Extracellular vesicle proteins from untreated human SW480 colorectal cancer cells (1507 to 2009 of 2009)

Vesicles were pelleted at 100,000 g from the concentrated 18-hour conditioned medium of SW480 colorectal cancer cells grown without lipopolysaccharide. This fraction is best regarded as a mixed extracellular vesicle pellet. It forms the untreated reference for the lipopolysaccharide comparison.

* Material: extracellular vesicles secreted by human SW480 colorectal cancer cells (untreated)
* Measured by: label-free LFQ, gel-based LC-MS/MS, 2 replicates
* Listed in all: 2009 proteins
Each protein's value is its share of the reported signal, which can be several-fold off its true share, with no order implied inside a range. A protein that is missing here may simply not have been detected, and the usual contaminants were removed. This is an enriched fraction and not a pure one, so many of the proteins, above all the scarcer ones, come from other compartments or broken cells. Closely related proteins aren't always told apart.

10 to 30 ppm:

| gene | protein id | known location |
| --- | --- | --- |
| AACS | Q86V21 | cytoplasm and cytosol |
| ABCF2 | Q9UG63 |  |
| ABLIM1 | O14639 | cytoplasm and cytoskeleton |
| ACAA1 | P09110 | peroxisome |
| ACADVL | P49748 | mitochondrion |
| ACP1 | P24666 | cytoplasm |
| ACY1 | Q03154 | cytoplasm |
| ADD1/ADD2 | P35611 | cytoplasm and cytoskeleton |
| ADSS2/ADSS1 | P30520 | cytoplasm and mitochondrion |
| ANAPC5 | Q9UJX4 | nucleus and cytoplasm |
| AP1M2 | Q9Y6Q5 | Golgi and cytoplasmic vesicle |
| APPL1 | Q9UKG1 | early endosome membrane and nucleus |
| ARHGEF16 | Q5VV41 | cytoplasm |
| ARHGEF7/ARHGEF6 | Q14155 | cell junction and focal adhesion |
| ARPC1A | Q92747 | cytoplasm and cytoskeleton |
| ARPC4 | P59998 | cytoplasm and cytoskeleton |
| ATP11A | P98196 | cell membrane and early endosome |
| ATR | Q13535 | nucleus and chromosome |
| B3GAT3/B3GAT2 | O94766 | Golgi |
| BCCIP | Q9P287 | nucleus and cytoplasm |
| BMP7 | P18075 | secreted |
| BPNT1 | O95861 |  |
| CCAR1 | Q8IX12 | cytoplasm and perinuclear region |
| CCNY | Q8ND76 | cell membrane and nucleus |
| CCZ1/CCZ1B | P86791 | lysosome |
| CDK5 | Q00535 | cytoplasm and nucleus |
| CEACAM1/CEACAM8 | P13688 | cell membrane and lateral cell membrane |
| CELF1/CELF2 | Q92879 | nucleus and cytoplasm |
| CHMP6 | Q96FZ7 | endomembrane system and endosome membrane |
| CKAP4 | Q07065 | endoplasmic reticulum and cell membrane |
| CLDND1 | Q9NY35 | cell junction and tight junction |
| CLSTN3 | Q9BQT9 | postsynaptic cell membrane and endoplasmic reticulum |
| COG4 | Q9H9E3 | cytoplasm and cytosol |
| COLGALT1 | Q8NBJ5 | endoplasmic reticulum |
| CRTAP | O75718 | secreted and extracellular space |
| CSTF2 | P33240 | nucleus |
| CTDSPL | O15194 | nucleus |
| CUL4A | Q13619 |  |
| CXCR4 | P61073 | cell membrane and cell junction |
| CYFIP2 | Q96F07 | cytoplasm and nucleus |
| CYSTM1 | Q9H1C7 | membrane |
| CYTH3 | O43739 | cytoplasm and cytosol |
| DAZAP1 | Q96EP5 | cytoplasm and nucleus |
| DBNL | Q9UJU6 | cytoplasm and cytoskeleton |
| DDAH1 | O94760 |  |
| DDOST | P39656 | endoplasmic reticulum |
| DDX18 | Q9NVP1 | nucleus and nucleolus |
| DDX27 | Q96GQ7 | nucleus and nucleolus |
| DERA | Q9Y315 | cytoplasm and cytoplasmic granule |
| DHPS | P49366 |  |
| DIAPH2 | O60879 | cytoplasm and cytosol |
| DIPK2A | Q8NDZ4 | cytoplasmic vesicle and copi-coated vesicle |
| DRG2 | P55039 | nucleus and cytoplasm |
| DTYMK | P23919 |  |
| EIF4H | Q15056 | cytoplasm and perinuclear region |
| ELOB | Q15370 | nucleus |
| ELP3 | Q9H9T3 | cytoplasm and nucleus |
| EML2 | O95834 | cytoplasm and cytoskeleton |
| EPHB3/EPHA6 | P54753 | cell membrane and cell projection |
| ERLIN1/ERLIN2 | O75477 | endoplasmic reticulum |
| EXOC2 | Q96KP1 | midbody and midbody ring |
| EXOC5 | O00471 | cytoplasm and midbody |
| EXOSC6 | Q5RKV6 | cytoplasm and nucleus |
| EXOSC8 | Q96B26 | cytoplasm and nucleus |
| FAH | P16930 |  |
| FAM91A1/LINC00869 | Q658Y4 | Golgi and cytoplasmic vesicle |
| FHL2 | Q14192 | cytoplasm and nucleus |
| FLII | Q13045 | nucleus and cytoplasm |
| FNTA | P49354 |  |
| FUBP3 | Q96I24 | nucleus |
| FYCO1 | Q9BQS8 | cytoplasmic vesicle and autophagosome |
| GALK1 | P51570 |  |
| GCLM | P48507 |  |
| GFUS | Q13630 |  |
| GLB1/GLB1L | P16278 | lysosome and cytoplasm |
| GM2A | P17900 | lysosome |
| GMPPA | Q96IJ6 | cytoplasm |
| GNA12 | Q03113 | cell membrane and lateral cell membrane |
| GNA14 | O95837 |  |
| GNL3 | Q9BVP2 | nucleus and nucleolus |
| GOLIM4 | O00461 | Golgi and endosome membrane |
| GSK3B | P49841 | cytoplasm and nucleus |
| GYG1 | P46976 | cytoplasm and nucleus |
| HADHB | P55084 | mitochondrion and endoplasmic reticulum |
| HDGF | P51858 | nucleus and cytoplasm |
| HEBP1 | Q9NRV9 | cytoplasm |
| HMOX2 | P30519 | microsome membrane and endoplasmic reticulum |
| HSPA2 | P54652 | cytoplasm and cytoskeleton |
| HTATIP2 | Q9BUP3 | cytoplasm |
| IFRD1 | O00458 |  |
| IL6ST | P40189 | cell membrane and secreted |
| IPO11 | Q9UI26 | cytoplasm and nucleus |
| KIF13B/KIF13A | Q9NQT8 | cytoplasm and cytoskeleton |
| KIF14 | Q15058 | nucleus and cytoplasm |
| KIF4A/KIF4B | O95239 | nucleus and cytoplasm |
| KIRREL1 | Q96J84 | cell membrane |
| KLC4/KLC3 | Q9NSK0 | cytoplasm and cytoskeleton |
| KLRG2 | A4D1S0 | membrane |
| KNTC1 | P50748 | cytoplasm and nucleus |
| KRIT1 | O00522 | cytoplasm and cytoskeleton |
| LANCL1 | O43813 | cytoplasm and cell membrane |
| LCMT1 | Q9UIC8 |  |
| LRCH1 | Q9Y2L9 | cytoplasm |
| LYPLAL1 | Q5VWZ2 | cytoplasm and cytosol |
| MAGED2/TRO | Q9UNF1 |  |
| MCMBP | Q9BTE3 | nucleus |
| MGRN1/RNF157 | O60291 | early endosome and cytoplasm |
| MISP | Q8IVT2 | cell junction and focal adhesion |
| MLEC | Q14165 | endoplasmic reticulum |
| MLST8 | Q9BVC4 | lysosome and cytoplasm |
| MPI | P34949 | cytoplasm |
| MSLN | Q13421 | cell membrane and Golgi |
| MTA2 | O94776 | nucleus |
| MVB12A | Q96EY5 | cytoplasm and nucleus |
| MYADM | Q96S97 | membrane |
| MYO10 | Q9HD67 | cytoplasm and cytosol |
| MYO1E/MYO1F | Q12965 | cytoplasm and cytoskeleton |
| MYO5A | Q9Y4I1 |  |
| NDFIP2 | Q9NV92 | endosome membrane and Golgi |
| NEDD4L | Q96PU5 | cytoplasm and Golgi |
| NEK9 | Q8TD19 | cytoplasm and nucleus |
| NFKB1 | P19838 | cytoplasm and nucleus |
| NIBAN1 | Q9BZQ8 | cytoplasm and membrane |
| NKD1 | Q969G9 | cell membrane and cytoplasm |
| NOC2L | Q9Y3T9 | nucleus and nucleoplasm |
| NOMO1 | Q15155 | endoplasmic reticulum |
| NPNT | Q6UXI9 | secreted and extracellular space |
| NRDC | O43847 | mitochondrion and cell projection |
| NSDHL | Q15738 | endoplasmic reticulum and lipid droplet |
| NUDCD2 | Q8WVJ2 | chromosome and centromere |
| NUDT1 | P36639 | cytoplasm and cytosol |
| NUP88 | Q99567 | nucleus and nuclear pore complex |
| NUP93 | Q8N1F7 | nucleus and nuclear pore complex |
| OSBPL3 | Q9H4L5 | endoplasmic reticulum and cytoplasm |
| PABPC4/PABPC4L | Q13310 | cytoplasm |
| PAK4/PAK5 | O96013 | cytoplasm |
| PARD6B/PARD6A/PARD6G | Q9BYG5 | cytoplasm and cell membrane |
| PATJ | Q8NI35 | cell junction and tight junction |
| PCMT1 | P22061 | cytoplasm and cytosol |
| PCSK6 | P29122 | secreted and endoplasmic reticulum |
| PCYT1A/PCYT1B | P49585 | cytoplasm and cytosol |
| PCYT2 | Q99447 |  |
| PDCD5 | O14737 |  |
| PGAM5 | Q96HS1 | mitochondrion |
| PHACTR4 | Q8IZ21 | cytoplasm and cell projection |
| PI4K2A | Q9BTU6 | Golgi and membrane raft |
| PLCB4 | Q15147 | cell membrane |
| POLD2 | P49005 | nucleus |
| POR | P16435 | endoplasmic reticulum |
| PPA2 | Q9H2U2 | mitochondrion |
| PPCS | Q9HAB8 |  |
| PPP2R5D | Q14738 | cytoplasm and nucleus |
| PRKACA/PRKACB | P17612 | cytoplasm and cell membrane |
| PRKAG1/PRKAG2 | P54619 |  |
| PRPSAP2 | O60256 |  |
| PSMB3 | P49720 | cytoplasm and nucleus |
| PSME4 | Q14997 | cytoplasm and cytosol |
| PSMG1 | O95456 | cytoplasm and endoplasmic reticulum |
| PTER | Q96BW5 | cytoplasm and cytosol |
| PTGR1 | Q14914 | cytoplasm |
| PTP4A2 | Q12974 | cell membrane and early endosome |
| PTPN1 | P18031 | endoplasmic reticulum |
| PUF60 | Q9UHX1 | nucleus |
| RAB13/RAB3C | P51153 | cell membrane and cytoplasmic vesicle membrane |
| RAB2A | P61019 | endoplasmic reticulum and melanosome |
| RABGAP1/RABGAP1L | Q9Y3P9 | cytoplasm and cytosol |
| RABGGTA | Q92696 |  |
| RAP1GDS1 | P52306 | cytoplasm and cytosol |
| RBM12 | Q9NTZ6 | nucleus |
| RBM14 | Q96PK6 | nucleus and nucleolus |
| RBM39 | Q14498 | nucleus |
| RBX1 | P62877 | cytoplasm and nucleus |
| RDH11 | Q8TC12 | endoplasmic reticulum |
| RFC2 | P35250 | nucleus |
| RFC4 | P35249 | nucleus |
| RIC8A/RIC8B | Q9NPQ8 | cytoplasm and cell cortex |
| RPL27A | P46776 | cytoplasm |
| RPP40 | O75818 | nucleus and nucleolus |
| RPS23 | P62266 | cytoplasm and cytosol |
| RRAGC/RRAGD | Q9HB90 | cytoplasm and nucleus |
| RTRAF | Q9Y224 | nucleus and cytoplasm |
| SCAMP2 | O15127 | Golgi and recycling endosome membrane |
| SEC23IP | Q9Y6Y8 | cytoplasmic vesicle and copii-coated vesicle membrane |
| SEPHS1 | P49903 | cell membrane and nucleus |
| SEPTIN8 | Q92599 | cytoplasm and cytoskeleton |
| SERBP1 | Q8NC51 | cytoplasm and nucleus |
| SERPINB9 | P50453 | cytoplasm |
| SFRP5 | Q5T4F7 | secreted |
| SH2D4A | Q9H788 | cytoplasm |
| SHH | Q15465 | endoplasmic reticulum and Golgi |
| SLC30A1 | Q9Y6M5 | cell membrane and basolateral cell membrane |
| SLC35B2 | Q8TB61 | Golgi |
| SLC39A6 | Q13433 | cell membrane and cell projection |
| SLC46A1 | Q96NT5 | cell membrane and apical cell membrane |
| SLC6A8 | P48029 | cell membrane and apical cell membrane |
| SLC6A9 | P48067 | cell membrane |
| SMAD5/SMAD1 | Q99717 | cytoplasm and nucleus |
| SMARCA4/SMARCA2 | P51532 | nucleus |
| SNRNP40 | Q96DI7 | nucleus |
| SNU13 | P55769 | nucleus and nucleolus |
| SNX1 | Q13596 | endosome membrane and Golgi |
| SNX27 | Q96L92 | early endosome membrane and cytoplasm |
| SORL1 | Q92673 | Golgi and endosome membrane |
| SORT1 | Q99523 | Golgi and endosome membrane |
| SPAG9/MAPK8IP3 | O60271 | cytoplasm and perinuclear region |
| SRPK1 | Q96SB4 | cytoplasm and nucleus |
| STAU1 | O95793 | cytoplasm and rough endoplasmic reticulum |
| STK10 | O94804 | cell membrane |
| STK16 | O75716 | cytoplasm and perinuclear region |
| STMN1 | P16949 | cytoplasm and cytoskeleton |
| SUB1 | P53999 | nucleus |
| TAF15 | Q92804 | nucleus and cytoplasm |
| TAX1BP1 | Q86VP1 | cytoplasm and mitochondrion |
| TBL1XR1/TBL1X/TBL1Y | Q9BZK7 | nucleus |
| TBL3 | Q12788 | nucleus and nucleolus |
| TCERG1/TCERG1L | O14776 | nucleus |
| TCOF1 | Q13428 | nucleus and nucleolus |
| TEX10 | Q9NXF1 | nucleus and nucleoplasm |
| TMEM106B | Q9NUM4 | late endosome membrane and lysosome |
| TMEM51 | Q9NW97 | membrane |
| TMEM87A | Q8NBN3 | cell membrane and Golgi |
| TNFAIP2 | Q03169 |  |
| TNFRSF10B | O14763 | membrane |
| TNIP1 | Q15025 | cytoplasm and nucleus |
| TNKS1BP1 | Q9C0C2 | nucleus and cytoplasm |
| TOM1L1 | O75674 | Golgi and endosome membrane |
| TPT1/TPT1P8 | P13693 | cytoplasm |
| TRIM47 | Q96LD4 | cytoplasm and nucleus |
| TRMT1 | Q9NXH9 | mitochondrion and nucleus |
| TSN | Q15631 | cytoplasm and nucleus |
| TTC7A | Q9ULT0 | cytoplasm and cell membrane |
| TWF2 | Q6IBS0 | cytoplasm and cytoskeleton |
| TXNRD1 | Q16881 | cytoplasm and nucleus |
| UBA3 | Q8TBC4 |  |
| UBAP2L | Q14157 | nucleus and chromosome |
| UBE2V2 | Q15819 |  |
| UBE3A | Q05086 | cytoplasm and nucleus |
| UBE4A | Q14139 | cytoplasm |
| ULBP3/ULBP1 | Q9BZM4 | cell membrane |
| USP24 | Q9UPU5 |  |
| UTP20 | O75691 | nucleus and nucleolus |
| UTRN | P46939 | postsynaptic cell membrane and cytoplasm |
| UXS1 | Q8NBZ7 | Golgi |
| VAMP5 | O95183 | cell membrane and endomembrane system |
| VASN | Q6EMK4 | membrane and secreted |
| VPS11 | Q9H270 | endosome and late endosome membrane |
| VPS18 | Q9P253 | late endosome membrane and lysosome |
| VPS26B | Q4G0F5 | cytoplasm and membrane |
| VPS53 | Q5VIR6 | Golgi and endosome membrane |
| VTI1B | Q9UEU0 | early endosome membrane and late endosome membrane |
| WASF2 | Q9Y6W5 | cytoplasm and cytoskeleton |
| WDR11 | Q9BZH6 | cytoplasm and cytoskeleton |
| WDR77 | Q9BQA1 | nucleus and cytoplasm |
| WNT5A | P41221 | secreted and extracellular space |
| YIPF6 | Q96EC8 | Golgi |
| ZFR | Q96KR1 | nucleus and cytoplasm |
| ZW10 | O43264 | cytoplasm and endoplasmic reticulum |

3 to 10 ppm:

| gene name | accession | known location |
| --- | --- | --- |
| ABI2 | Q9NYB9 | cytoplasm and nucleus |
| ACAT1 | P24752 | mitochondrion |
| ACIN1 | Q9UKV3 | nucleus and nucleoplasm |
| ACO2 | Q99798 | mitochondrion |
| ADA | P00813 | cell membrane and cell junction |
| ADAMTS8 | Q9UP79 | secreted and extracellular space |
| ADAR | P55265 | cytoplasm and nucleus |
| ADGRE2 | Q9UHX3 | cell membrane and cell projection |
| ADNP | Q9H2P0 | nucleus and chromosome |
| AGL | P35573 | cytoplasm |
| AIFM2 | Q9BRQ8 | lipid droplet and cell membrane |
| ALDH3B1/ALDH3B2 | P43353 | cell membrane |
| ANKIB1 | Q9P2G1 |  |
| AP3D1 | O14617 | cytoplasm and Golgi |
| AP3M1 | Q9Y2T2 | Golgi and cytoplasmic vesicle membrane |
| ARG2 | P78540 | mitochondrion |
| ATM | Q13315 | nucleus and cytoplasmic vesicle |
| ATP11B | Q9Y2G3 | recycling endosome membrane and early endosome |
| ATP13A3 | Q9H7F0 | recycling endosome membrane and early endosome membrane |
| ATP2C1 | P98194 | Golgi |
| ATP6V1D | Q9Y5K8 | membrane and cytoplasmic vesicle |
| ATRX | P46100 | nucleus and chromosome |
| BAG2 | O95816 |  |
| BMPR2 | Q13873 | cell membrane |
| BRCC3 | P46736 | nucleus and cytoplasm |
| BYSL | Q13895 | cytoplasm and nucleus |
| CARM1 | Q86X55 | nucleus and cytoplasm |
| CCDC22 | O60826 | endosome and cytoplasm |
| CCM2 | Q9BSQ5 | cytoplasm |
| CCN3 | P48745 | secreted and cytoplasm |
| CDC16 | Q13042 | cytoplasm and cytoskeleton |
| CDK11B/CDK11A | P21127 | cytoplasm and nucleus |
| CDK2/CDK3/CDK15 | P24941 | cytoplasm and cytoskeleton |
| CEBPZ | Q03701 | nucleus |
| CNOT11 | Q9UKZ1 | cytoplasm and nucleus |
| COG7 | P83436 | Golgi |
| COPG2 | Q9UBF2 | cytoplasm and cytosol |
| CPSF2 | Q9P2I0 | nucleus |
| CPSF6 | Q16630 | nucleus and nucleoplasm |
| CPSF7 | Q8N684 | nucleus and cytoplasm |
| CPT1A | P50416 | mitochondrion |
| CSNK1G2 | P78368 | cytoplasm and cell cortex |
| CTBP2 | P56545 | nucleus and synapse |
| CTPS2 | Q9NRF8 |  |
| CWC22 | Q9HCG8 | nucleus |
| CYB5R2 | Q6BCY4 |  |
| CYP51A1 | Q16850 | endoplasmic reticulum and microsome membrane |
| DDX19A/DDX19B | Q9NUU7 | cytoplasm and nucleus |
| DDX20 | Q9UHI6 | cytoplasm and nucleus |
| DDX56 | Q9NY93 | nucleus and nucleolus |
| DENND10/DENND10P1 | Q8TCE6 | late endosome |
| DHX16 | O60231 | nucleus and nucleoplasm |
| DIAPH3 | Q9NSV4 | cytoplasm and nucleus |
| DLST | P36957 | mitochondrion and nucleus |
| DOCK4/DOCK3 | Q8N1I0 | cell membrane and cell projection |
| DPY30 | Q9C005 | nucleus and Golgi |
| EIF2B1 | Q14232 | cytoplasm and cytosol |
| EIF3G | O75821 | cytoplasm and nucleus |
| ELMO2/ELMO1 | Q96JJ3 | cytoplasm and cytosol |
| EML3 | Q32P44 | cytoplasm and cytoskeleton |
| ENAH/EVL | Q8N8S7 | cytoplasm and cytoskeleton |
| EPS15L1 | Q9UBC2 | cell membrane and nucleus |
| ERO1A | Q96HE7 | endoplasmic reticulum and Golgi |
| ESRP1 | Q6NXG1 | nucleus |
| EXOSC10 | Q01780 | cytoplasm and nucleus |
| EXOSC2 | Q13868 | cytoplasm and nucleus |
| EXOSC9 | Q06265 | cytoplasm and nucleus |
| F10 | P00742 | secreted |
| FAR1 | Q8WVX9 | peroxisome |
| FBXO22 | Q8NEZ5 | cytoplasm and nucleus |
| FCGRT | P55899 | cell membrane and endosome membrane |
| FIBCD1 | Q8N539 | membrane |
| FKBP3 | Q00688 | nucleus |
| FLVCR1 | Q9Y5Y0 | cell membrane and mitochondrion |
| FRG1 | Q14331 | nucleus and cajal body |
| FRMD8 | Q9BZ67 | cytoplasm and cytosol |
| FXR2 | P51116 | cytoplasm and cytoplasmic ribonucleoprotein granule |
| G3BP2 | Q9UN86 | cytoplasm and stress granule |
| GCLC | P48506 |  |
| GPRIN1 | Q7Z2K8 | cell membrane and cell projection |
| GTF2F1 | P35269 | nucleus |
| GTF2H2C/GTF2H2 | Q6P1K8 | nucleus |
| GTPBP1 | O00178 | cytoplasm |
| HDHD2 | Q9H0R4 |  |
| HM13 | Q8TCT9 | endoplasmic reticulum and membrane |
| HNRNPH2 | P55795 | nucleus and nucleoplasm |
| HNRNPH3 | P31942 | nucleus |
| HNRNPLL | Q8WVV9 |  |
| HOOK1 | Q9UJC3 | cytoplasm and cytoskeleton |
| IGBP1 | P78318 | cytoplasm |
| IGF2BP2 | Q9Y6M1 | nucleus and cytoplasm |
| INTS1 | Q8N201 | nucleus |
| IPO8 | O15397 | cytoplasm and nucleus |
| IRF3 | Q14653 | cytoplasm and nucleus |
| ISM2 | Q6H9L7 | secreted |
| KIAA2013 | Q8IYS2 | membrane |
| KIF20A | O95235 | Golgi and cytoplasm |
| KIF2A | O00139 | cytoplasm and cytoskeleton |
| KYAT3 | Q6YP21 |  |
| LAD1 | O00515 | secreted and extracellular space |
| LEO1 | Q8WVC0 | nucleus |
| LRPPRC | P42704 | mitochondrion and nucleus |
| LRRFIP1 | Q32MZ4 | nucleus and cytoplasm |
| LRWD1 | Q9UFC0 | nucleus and chromosome |
| LSG1 | Q9H089 | cytoplasm and endoplasmic reticulum |
| MED12 | Q93074 | nucleus |
| MGAT4B | Q9UQ53 | Golgi |
| MIB1 | Q86YT6 | cytoplasm and cytoskeleton |
| MOGS | Q13724 | endoplasmic reticulum |
| MPP1 | Q00013 | cell membrane and cell projection |
| MROH1 | Q8NDA8 | lysosome |
| MTA1/MTA3 | Q13330 | nucleus and cytoplasm |
| MYCBP2 | O75592 | nucleus and cell projection |
| NAA25 | Q14CX7 | cytoplasm |
| NAA50 | Q9GZZ1 | cytoplasm and nucleus |
| NCAPG | Q9BPX3 | nucleus and cytoplasm |
| NCDN | Q9UBB6 | cytoplasm and cytosol |
| NELFB | Q8WX92 | nucleus |
| NKRF | O15226 | nucleus and nucleolus |
| NT5C2 | P49902 | cytoplasm and cytosol |
| NT5DC1 | Q5TFE4 |  |
| NTMT1 | Q9BV86 | nucleus |
| NTSR1 | P30989 | cell membrane and membrane raft |
| OGFR | Q9NZT2 | cytoplasm and nucleus |
| OGT | O15294 | nucleus and cytoplasm |
| OPTN | Q96CV9 | cytoplasm and perinuclear region |
| PAAF1 | Q9BRP4 |  |
| PANK4 | Q9NVE7 | cytoplasm |
| PAPSS1 | O43252 |  |
| PCM1 | Q15154 | cytoplasm and cytoskeleton |
| PDS5A | Q29RF7 | nucleus |
| PES1 | O00541 | nucleus and nucleolus |
| PFKFB2 | O60825 |  |
| PIBF1 | Q8WXW3 | cytoplasm and cytoskeleton |
| PIN4 | Q9Y237 | nucleus and nucleolus |
| PIP4K2C | Q8TBX8 | endoplasmic reticulum and cytoplasm |
| PKN1 | Q16512 | cytoplasm and nucleus |
| PLAA | Q9Y263 | nucleus and cytoplasm |
| PLEKHA7 | Q6IQ23 | cell junction and adherens junction |
| PNN | Q9H307 | nucleus and cell junction |
| POLR1A | O95602 | nucleus and nucleolus |
| POLR1B | Q9H9Y6 | nucleus and nucleolus |
| PON2 | G3V1K3 |  |
| PPP1R2B/PPP1R2 | Q6NXS1 |  |
| PPP1R9B | Q96SB3 | cytoplasm and cytoskeleton |
| PRKAA1/PRKAA2 | Q13131 | cytoplasm and nucleus |
| PRKD2 | Q9BZL6 | cytoplasm and cell membrane |
| PRKRA | O75569 | cytoplasm and perinuclear region |
| PRMT3 | O60678 | cytoplasm and cytosol |
| PROSER2 | Q86WR7 |  |
| PSIP1 | O75475 | nucleus |
| PXK | Q7Z7A4 | cytoplasm and cell membrane |
| QTRT2 | Q9H974 | cytoplasm and mitochondrion |
| RAD21/RAD21L1 | O60216 | nucleus and chromosome |
| RALGAPA2 | Q2PPJ7 | cytoplasm |
| RANBP10 | Q6VN20 | cytoplasm and cytosol |
| RBM28 | Q9NW13 | nucleus and nucleolus |
| RCL1 | Q9Y2P8 | nucleus and nucleolus |
| RELA | Q04206 | nucleus and cytoplasm |
| REPIN1 | Q9BWE0 | nucleus and cytoplasm |
| RFC5 | P40937 | nucleus |
| RIPOR1 | Q6ZS17 | cytoplasm and Golgi |
| RMND5A/RMND5B | Q9H871 | nucleus and nucleoplasm |
| RNF20 | Q5VTR2 | nucleus |
| RPL29 | P47914 | cytoplasm |
| RPN2 | P04844 | endoplasmic reticulum |
| RRP1 | P56182 | nucleus and nucleolus |
| RSPRY1 | Q96DX4 | secreted |
| RTKN | Q9BST9 |  |
| SACS | Q9NZJ4 | cytoplasm |
| SAFB2 | Q14151 | cytoplasm and nucleus |
| SAP18 | O00422 | nucleus and cytoplasm |
| SCAMP4 | Q969E2 | membrane |
| SCFD1 | Q8WVM8 | cytoplasm and endoplasmic reticulum |
| SEC24A | O95486 | cytoplasmic vesicle and copii-coated vesicle membrane |
| SHCBP1 | Q8NEM2 | midbody and cytoplasm |
| SIGIRR | Q6IA17 | membrane |
| SLC23A2 | Q9UGH3 | cell membrane |
| SLC4A7 | Q9Y6M7 | basolateral cell membrane and apical cell membrane |
| SMAD3/SMAD2 | P84022 | cytoplasm and nucleus |
| SMARCA1 | P28370 | nucleus and chromosome |
| SMARCE1 | Q969G3 | nucleus |
| SMURF2 | Q9HAU4 | nucleus and cytoplasm |
| SRSF11 | Q05519 | nucleus |
| STAT3 | P40763 | cytoplasm and nucleus |
| STK38 | Q15208 | nucleus and cytoplasm |
| SVIP | Q8NHG7 | membrane and smooth endoplasmic reticulum membrane |
| TBC1D10B | Q4KMP7 | cytoplasm and cell membrane |
| TCEA1 | P23193 | nucleus |
| TFCP2 | Q12800 | nucleus |
| THOC6 | Q86W42 | nucleus |
| TOR3A | Q9H497 | cytoplasm and endoplasmic reticulum |
| TRA2B | P62995 | nucleus |
| TRIM2/TRIM3 | Q9C040 | cytoplasm |
| TRIM56 | Q9BRZ2 | cytoplasm |
| TRIP6 | Q15654 | cytoplasm and cytoskeleton |
| TRPV2 | Q9Y5S1 | cell membrane and cytoplasm |
| TSR1 | Q2NL82 | nucleus and nucleolus |
| TUBGCP2 | Q9BSJ2 | cytoplasm and cytoskeleton |
| TUBGCP3 | Q96CW5 | cytoplasm and cytoskeleton |
| TYK2 | P29597 |  |
| U2SURP | O15042 | nucleus |
| UAP1L1 | Q3KQV9 |  |
| UBLCP1 | Q8WVY7 | nucleus |
| ULK3 | Q6PHR2 | cytoplasm |
| URB1 | O60287 | nucleus and nucleolus |
| USP10 | Q14694 | cytoplasm and nucleus |
| UTP18 | Q9Y5J1 | nucleus and nucleolus |
| UTP4 | Q969X6 | nucleus and nucleolus |
| VPS33A | Q96AX1 | cytoplasmic vesicle and late endosome membrane |
| VRK1 | Q99986 | nucleus and cytoplasm |
| WDR20 | Q8TBZ3 | cytoplasm and nucleus |
| WDR26 | Q9H7D7 | cytoplasm and nucleus |
| WDR3 | Q9UNX4 | nucleus and nucleolus |
| WDR36 | Q8NI36 | nucleus and nucleolus |
| WDR43 | Q15061 | nucleus and nucleolus |
| WDR75 | Q8IWA0 | nucleus and nucleolus |
| WFS1 | O76024 | endoplasmic reticulum and cytoplasmic vesicle |
| WNK1/WNK4 | Q9H4A3 | cytoplasm and nucleus |
| XRCC1 | P18887 | nucleus and chromosome |
| XYLT2 | Q9H1B5 | Golgi and secreted |
| YLPM1 | P49750 | nucleus |
| ZDHHC18 | Q9NUE0 | Golgi |

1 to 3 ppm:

| gene name | accession | known location |
| --- | --- | --- |
| BACE2 | Q9Y5Z0 | cell membrane and Golgi |
| CDK8/CDK19 | P49336 | nucleus |
| CUX1 | P39880 | nucleus |
| EHBP1L1/EHBP1 | Q8N3D4 | endosome |
| EPB41L4A | Q9HCS5 | cytoplasm and cytoskeleton |
| FGD5 | Q6ZNL6 | cytoplasm and cytoskeleton |
| LUC7L | Q9NQ29 |  |
| MED15 | Q96RN5 | cytoplasm and nucleus |
| MKI67 | P46013 | chromosome and nucleus |
| PPP1R18 | Q6NYC8 | cytoplasm and cytoskeleton |
| PRAG1 | Q86YV5 | cytoplasm and cell junction |
| PRKAR1B | P31321 | cell membrane |
| PTPN12 | Q05209 | cytoplasm and cell junction |
| RABGEF1 | Q9UJ41 | cytoplasm and early endosome |
| SLFN5 | Q08AF3 |  |
| SNX8 | Q9Y5X2 | early endosome membrane |
| SPECC1 | Q5M775 | nucleus and membrane |
| TBCE | Q15813 | cytoplasm and cytoskeleton |
| TRAF6 | Q9Y4K3 | cytoplasm and cell cortex |
| TRRAP | Q9Y4A5 | nucleus |
| USP34 | Q70CQ2 |  |

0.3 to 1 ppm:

| gene | accession | known location |
| --- | --- | --- |
| AKAP1 | Q92667 | mitochondrion |
| GTF3C5 | Q9Y5Q8 | nucleus |